Smc1b – Structural maintenance of chromosomes protein 1B, Mus musculus

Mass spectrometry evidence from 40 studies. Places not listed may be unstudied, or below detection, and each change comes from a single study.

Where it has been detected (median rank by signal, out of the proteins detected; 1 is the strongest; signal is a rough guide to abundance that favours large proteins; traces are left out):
• spermatocytes — rank 300 of 7000 (1 study)
• spermatogonia — rank 440 of 5900 (2 studies, 410 to 470)
• cortical GFP-negative cells — rank 570 of 4700 (1 study)
• urine — rank 310 of 580 (1 study)
• round spermatids — rank 1200 of 6100 (2 studies, 750 to 1600)
• tendon — rank 730 of 2300 (1 study)
• testis — rank 2100 of 6600 (6 studies, 750 to 3600)
• spinal cord macrophages — rank 2400 of 8400 (1 study)
• brain endothelial cells — rank 1600 of 3100 (1 study)
• femur — rank 2300 of 6200 (1 study)
• pelvis — rank 2400 of 6100 (1 study)
• forearm bone — rank 2600 of 6400 (1 study)
• microglia — rank 3000 of 7200 (2 studies, 1700 to 4400)
• blood progenitor cells — rank 3400 of 8300 (1 study)
• neural retina — rank 2700 of 5300 (1 study)
• natural killer cells — rank 2900 of 4600 (1 study)
• spleen B cells — rank 3200 of 5300 (1 study)
• B cells — rank 3600 of 6000 (1 study)
• skin fibroblasts — rank 3500 of 5400 (1 study)
• embryonic stem cells — rank 4200 of 7200 (3 studies, 3400 to 5100)
• lymph node T cells — rank 4300 of 7000 (1 study)
• spinal cord stem cell cultures — rank 4500 of 7700 (1 study)
• cerebral cortex — rank 5000 of 8600 (1 study)
• cortical neurons — rank 4700 of 7300 (2 studies, 3300 to 6000)
• pancreas — rank 4900 of 7900 (1 study)

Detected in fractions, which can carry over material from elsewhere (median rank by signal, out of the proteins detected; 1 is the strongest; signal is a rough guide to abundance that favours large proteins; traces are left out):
• leptotene/zygotene spermatocytes, chromatin — rank 180 of 1700 (1 study)
• embryonic stem cells, chromatin — rank 650 of 7900 (1 study)
• liver, pericentric heterochromatin — rank 530 of 2100 (1 study)
• pachytene/diplotene/diakinesis spermatocytes, chromatin — rank 600 of 2000 (1 study)

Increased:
• CYLD-deficient vs wild-type, day 4 of reprogramming — mouse embryonic fibroblasts and early iPSC colonies during reprogramming with Yamanaka factors — 1.6× (n=3)
• zygotene vs leptotene spermatocytes — sorted male germ cells from mouse testis — 1.9× (n=3)

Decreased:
• 2i + LIF medium vs serum + LIF medium — 46C mouse embryonic stem cells — 2.4× (n=2)
• hepatocyte Tsc1 knockout with RagA GTP vs wild type — livers of adult female mice after 24 h fasting — 1.3× (n=4)
• postnatal day 5 vs day 2 — oocytes isolated from mouse ovaries — 2.6× (n=6)
• Stra8-Cre Rnu11 (U11 snRNA) knockout vs control — testes of postnatal day 14 mice — 1.7× (n=3)

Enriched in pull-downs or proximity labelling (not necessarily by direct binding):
• PROX1 pull-down vs control IgG — anti-PROX1 and control IgG chromatin pull-downs from crosslinked nuclear extracts of liver of adult C57BL/6N mice — 2.3× (n=4)

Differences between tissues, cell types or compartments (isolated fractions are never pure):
• GFP-positive interneurons vs GFP-negative cells, both sham — Mus musculus — 1.7× lower (n=6)

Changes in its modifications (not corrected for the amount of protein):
• S1241 and/or S1244 phosphorylation (Q920F6): 72 h of epiblast-like cell induction vs untreated — mouse embryonic stem cells (E14TG2a) differentiated towards epiblast-like cells — quantified only in 72 h (n=4)